# Soluble secretome of untreated human HT-29 colorectal cancer cells (1 to 215 of 2155)

Conditioned medium from HT-29 colorectal cancer cells was collected after 18 hours in culture without lipopolysaccharide, concentrated and ultracentrifuged at 100,000 g. This list covers the supernatant left after vesicles were pelleted, i.e. the soluble secretome. It is the untreated reference for a study of how bacterial lipopolysaccharide, which reaches tissues during colorectal surgery and activates NF-κB, alters what cancer cells release.

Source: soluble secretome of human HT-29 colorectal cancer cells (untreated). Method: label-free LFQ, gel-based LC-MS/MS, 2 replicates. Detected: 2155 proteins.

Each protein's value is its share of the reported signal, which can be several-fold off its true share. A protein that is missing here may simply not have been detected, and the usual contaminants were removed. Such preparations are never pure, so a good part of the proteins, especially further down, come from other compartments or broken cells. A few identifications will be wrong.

| Rank | Gene | Accession | Description | Abundance (%) | Known location |
| --- | --- | --- | --- | --- | --- |
| 1 | KRT18 | P05783 | Keratin, type I cytoskeletal 18 | 2.8 | nucleus and cytoplasm |
| 2 | ENO1 | P06733 | Alpha-enolase | 2.6 | cytoplasm and cell membrane |
| 3 | LYZ | P61626 | Lysozyme C | 2.3 | secreted |
| 4 | AGRN | O00468 | Agrin | 2.3 | secreted and extracellular space |
| 5 | TPI1 | P60174 | Triosephosphate isomerase | 2 | cytoplasm |
| 6 | ALDOA | P04075 | Fructose-bisphosphate aldolase A | 1.8 | cytoplasm and myofibril |
| 7 | HSPG2 | P98160 | Basement membrane-specific heparan sulfate proteoglycan core protein | 1.5 | secreted and extracellular space |
| 8 | HSPA8 | P11142 | Heat shock cognate 71 kDa protein | 1.5 | cytoplasm and melanosome |
| 9 | PKM/PKLR | P14618 | Pyruvate kinase PKM | 1.3 | cytoplasm and nucleus |
| 10 | PGK1 | P00558 | Phosphoglycerate kinase 1 | 1.3 | cytoplasm and cytosol |
| 11 | YWHAZ | P63104 | 14-3-3 protein zeta/delta | 1.3 | cytoplasm and melanosome |
| 12 | ACTN4 | O43707 | Alpha-actinin-4 | 1.3 | nucleus and cytoplasm |
| 13 | PPIA/PPIAL4A/PPIAL4D | P62937 | Peptidyl-prolyl cis-trans isomerase A | 1.2 | cytoplasm and secreted |
| 14 | MMP7 | P09237 | Matrilysin | 1.2 | secreted and extracellular space |
| 15 | CLSTN1 | O94985 | Calsyntenin-1 | 1.2 | postsynaptic cell membrane and endoplasmic reticulum |
| 16 | PRDX1 | Q06830 | Peroxiredoxin-1 | 1.1 | cytoplasm and melanosome |
| 17 | LDHA | P00338 | L-lactate dehydrogenase A chain | 1.1 | cytoplasm |
| 18 | GAPDH/GAPDHS | P04406 | Glyceraldehyde-3-phosphate dehydrogenase | 0.92 | cytoplasm and cytosol |
| 19 | LMNA | P02545 | Prelamin-A/C | 0.89 | nucleus and nucleoplasm |
| 20 | CTSD | P07339 | Cathepsin D | 0.88 | lysosome and melanosome |
| 21 | KLK6 | Q92876 | Kallikrein-6 | 0.86 | secreted and nucleus |
| 22 | B2M | P61769 | Beta-2-microglobulin | 0.83 | secreted and cell surface |
| 23 | LDHB/LDHC | P07195 | L-lactate dehydrogenase B chain | 0.82 | cytoplasm and mitochondrion |
| 24 | PFN1 | P07737 | Profilin-1 | 0.79 | cytoplasm and cytoskeleton |
| 25 | LCN2 | P80188 | Neutrophil gelatinase-associated lipocalin | 0.76 | secreted and cytoplasmic granule lumen |
| 26 | TKT | P29401 | Transketolase | 0.75 |  |
| 27 | KLK10 | O43240 | Kallikrein-10 | 0.74 | secreted |
| 28 | HSP90AB1/HSP90AB3P | P08238 | Heat shock protein HSP 90-beta | 0.7 | cytoplasm and melanosome |
| 29 | HNRNPA2B1 | P22626 | Heterogeneous nuclear ribonucleoproteins A2/B1 | 0.7 | nucleus and nucleoplasm |
| 30 | CFL1 | P23528 | Cofilin-1 | 0.69 | nucleus and cytoplasm |
| 31 | HSPA1A | P08107 | Heat shock 70 kDa protein 1A/1B | 0.66 |  |
| 32 | EEF1A1/EEF1A1P5 | P68104 | Elongation factor 1-alpha 1 | 0.64 | cytoplasm and nucleus |
| 33 | GSTP1 | P09211 | Glutathione S-transferase P | 0.63 | cytoplasm and mitochondrion |
| 34 | GPI | P06744 | Glucose-6-phosphate isomerase | 0.61 | cytoplasm and secreted |
| 35 | MSN | P26038 | Moesin | 0.6 | cell membrane and cytoplasm |
| 36 | PPIB | P23284 | Peptidyl-prolyl cis-trans isomerase B | 0.6 | virion and endoplasmic reticulum |
| 37 | NME2 | P22392 | Nucleoside diphosphate kinase B | 0.58 | cytoplasm and cell projection |
| 38 | HNRNPA1 | P09651 | Heterogeneous nuclear ribonucleoprotein A1 | 0.56 | nucleus and cytoplasm |
| 39 | GSN/DNAI7 | P06396 | Gelsolin | 0.55 | cytoplasm and cytoskeleton |
| 40 | PYGB | P11216 | Glycogen phosphorylase, brain form | 0.54 |  |
| 41 | PLEC | Q15149 | Plectin | 0.53 | cytoplasm and cytoskeleton |
| 42 | CLIC1 | O00299 | Chloride intracellular channel protein 1 | 0.52 | nucleus and cytoplasm |
| 43 | REG4 | Q9BYZ8 | Regenerating islet-derived protein 4 | 0.5 | secreted |
| 44 | LGALS3BP | Q08380 | Galectin-3-binding protein | 0.5 | secreted and extracellular space |
| 45 | TIMP1 | P01033 | Metalloproteinase inhibitor 1 | 0.48 | secreted |
| 46 | CST3 | P01034 | Cystatin-C | 0.47 | secreted |
| 47 | PDIA3 | P30101 | Protein disulfide-isomerase A3 | 0.47 | endoplasmic reticulum and melanosome |
| 48 | YWHAE | P62258 | 14-3-3 protein epsilon | 0.46 | nucleus and cytoplasm |
| 49 | FLNB | O75369 | Filamin-B | 0.46 | cytoplasm and cell cortex |
| 50 | TALDO1 | P37837 | Transaldolase | 0.43 | nucleus and cytoplasm |
| 51 | PSAP | P07602 | Prosaposin | 0.43 | lysosome and secreted |
| 52 | SPINT1 | O43278 | Kunitz-type protease inhibitor 1 | 0.42 | secreted and cytoplasm |
| 53 | PGAM1/PGAM4/PGAM2 | P18669 | Phosphoglycerate mutase 1 | 0.41 |  |
| 54 | TAGLN2/TAGLN3 | P37802 | Transgelin-2 | 0.38 |  |
| 55 | HMGB1/HMGB1P1 | P09429 | High mobility group protein B1 | 0.38 | nucleus and chromosome |
| 56 | FASN | P49327 | Fatty acid synthase | 0.38 | cytoplasm and melanosome |
| 57 | YWHAB | P31946 | 14-3-3 protein beta/alpha | 0.37 | cytoplasm and melanosome |
| 58 | CTSZ | Q9UBR2 | Cathepsin Z | 0.36 | lysosome |
| 59 | MET | P08581 | Hepatocyte growth factor receptor | 0.36 | membrane and secreted |
| 60 | RPS27A/UBA52 | P62979 | Ubiquitin-ribosomal protein eS31 fusion protein | 0.36 | cytoplasm and nucleus |
| 61 | EEF2 | P13639 | Elongation factor 2 | 0.35 | cytoplasm and nucleus |
| 62 | CDH1 | P12830 | Cadherin-1 | 0.35 | cell junction and adherens junction |
| 63 | QPCT | Q16769 | Glutaminyl-peptide cyclotransferase | 0.34 | secreted |
| 64 | QSOX1 | O00391 | Sulfhydryl oxidase 1 | 0.31 | Golgi and secreted |
| 65 | AKR1B10 | O60218 | Aldo-keto reductase family 1 member B10 | 0.31 | lysosome and secreted |
| 66 | S100A6 | P06703 | Protein S100-A6 | 0.31 | nucleus and cytoplasm |
| 67 | GDI2 | P50395 | Rab GDP dissociation inhibitor beta | 0.31 | cytoplasm and membrane |
| 68 | IGFBP6 | P24592 | Insulin-like growth factor-binding protein 6 | 0.31 | secreted |
| 69 | TPM3 | P06753 | Tropomyosin alpha-3 chain | 0.31 | cytoplasm and cytoskeleton |
| 70 | IGFBP4 | P22692 | Insulin-like growth factor-binding protein 4 | 0.3 | secreted |
| 71 | SPTAN1 | Q13813 | Spectrin alpha chain, non-erythrocytic 1 | 0.29 | cytoplasm and cytoskeleton |
| 72 | GRN | P28799 | Progranulin | 0.28 | secreted and lysosome |
| 73 | ALDH1A1/ALDH1A2 | P00352 | Aldehyde dehydrogenase 1A1 | 0.27 | cytoplasm and cytosol |
| 74 | HSPA6/HSPA7 | P17066 | Heat shock 70 kDa protein 6 | 0.27 |  |
| 75 | CLTC | Q00610 | Clathrin heavy chain 1 | 0.26 | cytoplasmic vesicle membrane and membrane |
| 76 | HSP90AA1/HSP90AA2P/HSP90AA4P | P07900 | Heat shock protein HSP 90-alpha | 0.26 | nucleus and cytoplasm |
| 77 | FAT1 | Q14517 | Protocadherin Fat 1 | 0.26 | cell membrane and nucleus |
| 78 | PEBP1 | P30086 | Phosphatidylethanolamine-binding protein 1 | 0.25 | cytoplasm |
| 79 | PARK7 | Q99497 | Parkinson disease protein 7 | 0.25 | cell membrane and cytoplasm |
| 80 | FLNA | P21333 | Filamin-A | 0.25 | cytoplasm and cell cortex |
| 81 | MDH2 | P40926 | Malate dehydrogenase, mitochondrial | 0.25 | mitochondrion |
| 82 | AHCY | P23526 | Adenosylhomocysteinase | 0.25 | cytoplasm and melanosome |
| 83 | YWHAG | P61981 | 14-3-3 protein gamma | 0.24 | cytoplasm and cytosol |
| 84 | TFRC/TFR2 | P02786 | Transferrin receptor protein 1 | 0.23 | cell membrane and melanosome |
| 85 | SPTBN1 | Q01082 | Spectrin beta chain, non-erythrocytic 1 | 0.23 | cytoplasm and cytoskeleton |
| 86 | APP | P05067 | Amyloid-beta precursor protein | 0.23 | cell membrane and membrane |
| 87 | TUBB4B | P68371 | Tubulin beta-4B chain | 0.23 | cytoplasm and cytoskeleton |
| 88 | PLOD3 | O60568 | Multifunctional procollagen lysine hydroxylase and glycosyltransferase LH3 | 0.22 | rough endoplasmic reticulum and endoplasmic reticulum |
| 89 | CSE1L | P55060 | Exportin-2 | 0.22 | cytoplasm and nucleus |
| 90 | SERPINB1/SERPINI2 | P30740 | Leukocyte elastase inhibitor | 0.22 | secreted and cytoplasm |
| 91 | G6PD | P11413 | Glucose-6-phosphate 1-dehydrogenase | 0.22 | cytoplasm and cytosol |
| 92 | PROCR | Q9UNN8 | Endothelial protein C receptor | 0.22 | membrane |
| 93 | GSTO1 | P78417 | Glutathione S-transferase omega-1 | 0.21 | cytoplasm and cytosol |
| 94 | FRAS1 | Q86XX4 | Extracellular matrix organizing protein FRAS1 | 0.21 | cell membrane |
| 95 | SDC4 | P31431 | Syndecan-4 | 0.21 | membrane and secreted |
| 96 | RNASET2 | O00584 | Ribonuclease T2 | 0.21 | secreted and lysosome |
| 97 | NPC2 | P61916 | NPC intracellular cholesterol transporter 2 | 0.21 | secreted and endoplasmic reticulum |
| 98 | SFN | P31947 | 14-3-3 protein sigma | 0.2 | cytoplasm and nucleus |
| 99 | ANXA2/ANXA2P2 | P07355 | Annexin A2 | 0.2 | secreted and extracellular space |
| 100 | GDF15 | Q99988 | Growth/differentiation factor 15 | 0.2 | secreted |
| 101 | IQGAP1 | P46940 | Ras GTPase-activating-like protein IQGAP1 | 0.2 | cell membrane and nucleus |
| 102 | AGR2 | O95994 | Anterior gradient protein 2 homolog | 0.2 | secreted and endoplasmic reticulum |
| 103 | H4C1 | P62805 | Histone H4 | 0.2 | nucleus and chromosome |
| 104 | FGF19 | O95750 | Fibroblast growth factor 19 | 0.19 | secreted |
| 105 | LAMA5 | O15230 | Laminin subunit alpha-5 | 0.19 | secreted and extracellular space |
| 106 | DDB1 | Q16531 | DNA damage-binding protein 1 | 0.19 | cytoplasm and nucleus |
| 107 | VCP | P55072 | Transitional endoplasmic reticulum ATPase | 0.19 | cytoplasm and cytosol |
| 108 | P4HB | P07237 | Protein disulfide-isomerase | 0.18 | endoplasmic reticulum and melanosome |
| 109 | TGFBI | Q15582 | Transforming growth factor-beta-induced protein ig-h3 | 0.18 | secreted and extracellular space |
| 110 | PSMA1 | P25786 | Proteasome subunit alpha type-1 | 0.18 | cytoplasm and nucleus |
| 111 | RAN | P62826 | GTP-binding nuclear protein Ran | 0.18 | nucleus and cytoplasm |
| 112 | TPP1 | O14773 | Tripeptidyl-peptidase 1 | 0.18 | lysosome and melanosome |
| 113 | YWHAQ | P27348 | 14-3-3 protein theta | 0.18 | cytoplasm |
| 114 | EIF5A/EIF5AL1/EIF5A2 | P63241 | Eukaryotic translation initiation factor 5A-1 | 0.18 | cytoplasm and nucleus |
| 115 | IDH1 | O75874 | Isocitrate dehydrogenase [NADP] cytoplasmic | 0.18 | cytoplasm and cytosol |
| 116 | PRDX2 | P32119 | Peroxiredoxin-2 | 0.18 | cytoplasm |
| 117 | HSPA5 | P11021 | Endoplasmic reticulum chaperone BiP | 0.18 | endoplasmic reticulum and melanosome |
| 118 | ARHGDIA | P52565 | Rho GDP-dissociation inhibitor 1 | 0.18 | cytoplasm |
| 119 | CRABP2 | P29373 | Cellular retinoic acid-binding protein 2 | 0.17 | cytoplasm and endoplasmic reticulum |
| 120 | LGALS4 | P56470 | Galectin-4 | 0.17 |  |
| 121 | GANAB | Q14697 | Neutral alpha-glucosidase AB | 0.17 | endoplasmic reticulum and Golgi |
| 122 | PRDX6 | P30041 | Peroxiredoxin-6 | 0.17 | cytoplasm and lysosome |
| 123 | LGALS3 | P17931 | Galectin-3 | 0.17 | cytoplasm and nucleus |
| 124 | HNRNPD | Q14103 | Heterogeneous nuclear ribonucleoprotein D0 | 0.16 | nucleus and cytoplasm |
| 125 | CTSA | P10619 | Lysosomal protective protein | 0.16 | lysosome |
| 126 | H2AC14/H2AC12/H2AC18/… | Q99878 | Histone H2A type 1-J | 0.16 | nucleus and chromosome |
| 127 | PTPRK | Q15262 | Receptor-type tyrosine-protein phosphatase kappa | 0.16 | cell junction and adherens junction |
| 128 | PCSK9 | Q8NBP7 | Proprotein convertase subtilisin/kexin type 9 | 0.16 | cytoplasm and secreted |
| 129 | MDH1 | P40925 | Malate dehydrogenase, cytoplasmic | 0.16 | cytoplasm and cytosol |
| 130 | CTSC | P53634 | Dipeptidyl peptidase 1 | 0.15 | lysosome |
| 131 | PGD | P52209 | 6-phosphogluconate dehydrogenase, decarboxylating | 0.15 | cytoplasm |
| 132 | GCNT3 | O95395 | Beta-1,3-galactosyl-O-glycosyl-glycoprotein beta-1,6-N-acetylglucosaminyltransferase 3 | 0.15 | Golgi |
| 133 | HNRNPK | P61978 | Heterogeneous nuclear ribonucleoprotein K | 0.15 | cytoplasm and nucleus |
| 134 | EZR | P15311 | Ezrin | 0.15 | apical cell membrane and cell projection |
| 135 | MYH9/ACIN1 | P35579 | Myosin-9 | 0.14 | cytoplasm and cytoskeleton |
| 136 | BCAM | P50895 | Basal cell adhesion molecule | 0.14 | cell membrane |
| 137 | PA2G4 | Q9UQ80 | Proliferation-associated protein 2G4 | 0.14 | cytoplasm and nucleus |
| 138 | UBA1 | P22314 | Ubiquitin-like modifier-activating enzyme 1 | 0.14 | cytoplasm and mitochondrion |
| 139 | PSMA6 | P60900 | Proteasome subunit alpha type-6 | 0.13 | cytoplasm and nucleus |
| 140 | EIF4A1 | P60842 | Eukaryotic initiation factor 4A-I | 0.13 | cytoplasm and perinuclear region |
| 141 | NCL | P19338 | Nucleolin | 0.13 | nucleus and nucleolus |
| 142 | SDCBP | O00560 | Syntenin-1 | 0.13 | cell junction and focal adhesion |
| 143 | RPS12 | P25398 | Small ribosomal subunit protein eS12 | 0.13 | cytoplasm and nucleus |
| 144 | EEF1G | P26641 | Elongation factor 1-gamma | 0.12 |  |
| 145 | PTK7 | Q13308 | Inactive tyrosine-protein kinase 7 | 0.12 | membrane and cell junction |
| 146 | NQO1 | P15559 | NAD(P)H dehydrogenase [quinone] 1 | 0.12 | cytoplasm and cytosol |
| 147 | PPA1 | Q15181 | Inorganic pyrophosphatase | 0.12 | cytoplasm |
| 148 | S100A10 | P60903 | Protein S100-A10 | 0.12 |  |
| 149 | CCT8 | P50990 | T-complex protein 1 subunit theta | 0.12 | cytoplasm and cytoskeleton |
| 150 | PSMB1 | P20618 | Proteasome subunit beta type-1 | 0.12 | cytoplasm and nucleus |
| 151 | EFNB1 | P98172 | Ephrin-B1 | 0.12 | cell membrane and membrane raft |
| 152 | H2BC14/H2BC15/H2BC9/… | Q99879 | Histone H2B type 1-M | 0.12 | nucleus and chromosome |
| 153 | MIF | P14174 | Macrophage migration inhibitory factor | 0.12 | secreted and cytoplasm |
| 154 | PSMA7/PSMA8 | O14818 | Proteasome subunit alpha type-7 | 0.12 | cytoplasm and nucleus |
| 155 | CSPG4 | Q6UVK1 | Chondroitin sulfate proteoglycan 4 | 0.12 | cell membrane and apical cell membrane |
| 156 | HLA-A | P04439 | HLA class I histocompatibility antigen, A alpha chain | 0.11 | cell membrane and endoplasmic reticulum |
| 157 | APLP2 | Q06481 | Amyloid beta precursor like protein 2 | 0.11 | cell membrane and nucleus |
| 158 | FAM3C | Q92520 | Protein FAM3C | 0.11 | secreted and cytoplasmic vesicle |
| 159 | DDX39B | Q13838 | Spliceosome RNA helicase DDX39B | 0.11 | nucleus and cytoplasm |
| 160 | S100A11 | P31949 | Protein S100-A11 | 0.11 | cytoplasm and nucleus |
| 161 | CSTB | P04080 | Cystatin-B | 0.11 | cytoplasm and nucleus |
| 162 | PDCD6IP | Q8WUM4 | Programmed cell death 6-interacting protein | 0.11 | cytoplasm and cytosol |
| 163 | HEXA | P06865 | Beta-hexosaminidase subunit alpha | 0.11 | lysosome |
| 164 | MYL6 | P60660 | Myosin light polypeptide 6 | 0.11 |  |
| 165 | RPL10A | P62906 | Large ribosomal subunit protein uL1 | 0.11 | cytoplasm |
| 166 | HSPH1 | Q92598 | Heat shock protein 105 kDa | 0.11 | cytoplasm |
| 167 | AKR1C3 | P42330 | Aldo-keto reductase family 1 member C3 | 0.1 | cytoplasm |
| 168 | HSPA4 | P34932 | Heat shock 70 kDa protein 4 | 0.1 | cytoplasm |
| 169 | TIMP2 | P16035 | Metalloproteinase inhibitor 2 | 0.1 | secreted |
| 170 | AHNAK | Q09666 | Neuroblast differentiation-associated protein AHNAK | 0.1 | nucleus |
| 171 | ALDOC | P09972 | Fructose-bisphosphate aldolase C | 0.1 |  |
| 172 | PTBP1 | P26599 | Polypyrimidine tract-binding protein 1 | 0.1 | nucleus |
| 173 | TINAGL1 | Q9GZM7 | Tubulointerstitial nephritis antigen-like | 0.1 | secreted |
| 174 | PDIA4 | P13667 | Protein disulfide-isomerase A4 | 0.1 | endoplasmic reticulum and melanosome |
| 175 | CTSH | P09668 | Pro-cathepsin H | 0.1 | lysosome |
| 176 | PNP | P00491 | Purine nucleoside phosphorylase | 0.099 | cytoplasm |
| 177 | RBMX | P38159 | RNA-binding motif protein, X chromosome | 0.098 | nucleus |
| 178 | SERPINB6 | P35237 | Serpin B6 | 0.097 | cytoplasm |
| 179 | PSMA5 | P28066 | Proteasome subunit alpha type-5 | 0.097 | cytoplasm and nucleus |
| 180 | RPSA | P08865 | Small ribosomal subunit protein uS2 | 0.097 | cell membrane and cytoplasm |
| 181 | WDR1 | O75083 | WD repeat-containing protein 1 | 0.096 | cytoplasm and cytoskeleton |
| 182 | ACTN1 | P12814 | Alpha-actinin-1 | 0.096 | cytoplasm and cytoskeleton |
| 183 | SEMA4B | Q9NPR2 | Semaphorin-4B | 0.095 | membrane |
| 184 | CD44 | P16070 | CD44 antigen | 0.095 | cell membrane and cell projection |
| 185 | PCBP1/PCBP4 | Q15365 | Poly(rC)-binding protein 1 | 0.094 | nucleus and cytoplasm |
| 186 | LAMC1 | P11047 | Laminin subunit gamma-1 | 0.094 | secreted and extracellular space |
| 187 | HSPD1 | P10809 | 60 kDa heat shock protein, mitochondrial | 0.094 | mitochondrion |
| 188 | RAB11B/RAB11A | Q15907 | Ras-related protein Rab-11B | 0.093 | recycling endosome membrane and cytoplasmic vesicle |
| 189 | FKBP4 | Q02790 | Peptidyl-prolyl cis-trans isomerase FKBP4 | 0.092 | cytoplasm and cytosol |
| 190 | PCNA | P12004 | Proliferating cell nuclear antigen | 0.092 | nucleus |
| 191 | GGCT | O75223 | Gamma-glutamylcyclotransferase | 0.092 |  |
| 192 | LAMB1 | P07942 | Laminin subunit beta-1 | 0.092 | secreted and extracellular space |
| 193 | HEXB | P07686 | Beta-hexosaminidase subunit beta | 0.092 | lysosome and cytoplasmic vesicle |
| 194 | HNRNPC/HNRNPCL1 | P07910 | Heterogeneous nuclear ribonucleoproteins C1/C2 | 0.092 | nucleus |
| 195 | HMGB2 | P26583 | High mobility group protein B2 | 0.09 | nucleus and chromosome |
| 196 | NEO1 | Q92859 | Neogenin | 0.09 | cell membrane |
| 197 | SERPINE1 | P05121 | Plasminogen activator inhibitor 1 | 0.089 | secreted |
| 198 | HSP90B1/HSP90B2P | P14625 | Endoplasmin | 0.088 | endoplasmic reticulum and sarcoplasmic reticulum lumen |
| 199 | SH3BGRL3 | Q9H299 | SH3 domain-binding glutamic acid-rich-like protein 3 | 0.087 | cytoplasm and cytosol |
| 200 | CCT3 | P49368 | T-complex protein 1 subunit gamma | 0.087 | cytoplasm |
| 201 | KLK11 | Q9UBX7 | Kallikrein-11 | 0.086 | secreted and Golgi |
| 202 | TCP1 | P17987 | T-complex protein 1 subunit alpha | 0.086 | cytoplasm and cytosol |
| 203 | JUP | F5GWP8 | Junction plakoglobin | 0.086 |  |
| 204 | PABPC1/PABPC3/PABPC5 | P11940 | Polyadenylate-binding protein 1 | 0.086 | cytoplasm and stress granule |
| 205 | XRCC6 | P12956 | X-ray repair cross-complementing protein 6 | 0.085 | nucleus and chromosome |
| 206 | HNRNPF | P52597 | Heterogeneous nuclear ribonucleoprotein F | 0.084 | nucleus and nucleoplasm |
| 207 | DPP3 | Q9NY33 | Dipeptidyl peptidase 3 | 0.084 | cytoplasm and cytosol |
| 208 | RPL12 | P30050 | Large ribosomal subunit protein uL11 | 0.083 | cytoplasm |
| 209 | PSMA2 | P25787 | Proteasome subunit alpha type-2 | 0.083 | cytoplasm and nucleus |
| 210 | PSMB5 | P28074 | Proteasome subunit beta type-5 | 0.083 | cytoplasm and nucleus |
| 211 | LGMN | Q99538 | Legumain | 0.082 | lysosome |
| 212 | LDLR | P01130 | Low-density lipoprotein receptor | 0.082 | cell membrane and membrane |
| 213 | YWHAH | Q04917 | 14-3-3 protein eta | 0.081 |  |
| 214 | CYCS | P99999 | Cytochrome c | 0.081 | mitochondrion |
| 215 | PSAT1 | Q9Y617 | Phosphoserine aminotransferase | 0.08 |  |

Classically secreted proteins such as agrin, the perlecan core protein, matrilysin (MMP7), kallikreins 6 and 10, lipocalin-2 and REG4 rank alongside abundant cytosolic glycolytic enzymes and chaperones. The cytosolic proteins most likely reach the medium through cell turnover or non-classical release, so this fraction is not purely conventionally secreted material.